# Human plasma metabolites after 4 hours of high-dose glucagon infusion versus pre-infusion, reversed-phase negative mode

Healthy adults with overweight or obesity received a continuous intravenous infusion of glucagon at 25 ng/kg/min, ramped up over the first 4 hours, and plasma was compared with a sample drawn just before the infusion began. Glucagon is the pancreatic hormone that opposes insulin, promoting hepatic glucose output, gluconeogenesis and ketogenesis. The pre-infusion draw followed an overnight fast, while the 4-hour draw was not taken in the overnight fasted state.

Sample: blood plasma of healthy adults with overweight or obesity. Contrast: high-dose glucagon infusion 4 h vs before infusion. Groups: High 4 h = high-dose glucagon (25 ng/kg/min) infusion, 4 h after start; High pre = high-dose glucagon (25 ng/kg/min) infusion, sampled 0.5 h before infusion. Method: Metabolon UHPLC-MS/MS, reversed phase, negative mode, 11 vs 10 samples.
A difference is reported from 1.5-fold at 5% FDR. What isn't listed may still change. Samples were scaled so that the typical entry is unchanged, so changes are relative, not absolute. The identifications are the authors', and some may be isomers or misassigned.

Of 274 compounds tested, 9 were higher and 35 lower in “High 4 h” than in “High pre”.

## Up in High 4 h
* Pregnenolone sulfate  3.6×, 11/11 agree
* N-Palmitoylserine  3×, 11/11 agree
* Taurocholenate sulfate (tentative)  2.5×, 10/11 agree
* Glycocholenic acid sulfate (tentative)  2.4×, 11/11 agree
* 3-Indoleglyoxylic acid  2.2×, 9/11 agree
* Cortisol  2.2×, 11/11 agree
* Pregnenetriol sulfate (tentative)  2×, 11/11 agree
* Pregnenediol sulfate (tentative)  1.8×, 10/11 agree
* 6-Oxopiperidine-2-carboxylic acid  1.8×, 10/11 agree

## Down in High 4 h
* Palmitoleic acid  5.7×, 11/11 agree
* FA 18:3  5.7×, 11/11 agree
* FA 14:1  5.4×, 11/11 agree
* FA 16:2  4.4×, 11/11 agree
* FA 17:1  4.3×, 11/11 agree
* Glycodeoxycholic acid  4.2×, 9/11 agree
* Linoleic acid  4.1×, 11/11 agree
* FA 12:1 (tentative)  4×, 11/11 agree
* Oleic acid or Vaccenic acid  3.9×, 11/11 agree
* Stearidonic acid  3.7×, 11/11 agree
* FA 19:1  3.6×, 11/11 agree
* FA 14:2 (tentative)  3.6×, 11/11 agree
* FA 20:1  3.3×, 11/11 agree
* 9-Hydroxystearic acid  3.2×, 11/11 agree
* Myristic acid  3.1×, 11/11 agree
* FA 12:1  2.9×, 11/11 agree
* FA 10:1  2.8×, 11/11 agree
* FA 12:2 (tentative)  2.7×, 11/11 agree
* FA 20:2  2.6×, 11/11 agree
* FA 12:0  2.5×, 11/11 agree
* 13-HODE or 9-HODE  2.5×, 11/11 agree
* FA 22:3  2.2×, 9/11 agree
* Deoxycholic acid  2.2×, 9/11 agree
* FA 17:0  2.1×, 10/11 agree
* Palmitic acid  2.1×, 11/11 agree
* Hippuric acid  2×, 10/11 agree
* Tetradecadienedioic acid (tentative)  2×, 11/11 agree
* FA 19:0  1.8×, 10/11 agree
* 3-Hydroxydecanoic acid  1.8×, 11/11 agree
* 2-Hydroxydecanoic acid  1.7×, 9/11 agree
* FA 22:2  1.7×, 10/11 agree
* 3-Hydroxyoctanoic acid  1.6×, 11/11 agree
* FA 12:1;DC (tentative)  1.6×, 11/11 agree
* Glycerol  1.6×, 10/11 agree
* FA 10:1 (tentative)  1.5×, 11/11 agree

Free fatty acids and conjugated and secondary bile acids fall broadly, consistent with suppressed lipolysis. Cortisol rises, along with pregnenolone sulfate and related pregnenediol and pregnenetriol sulfates, pointing to activation of adrenal steroid output.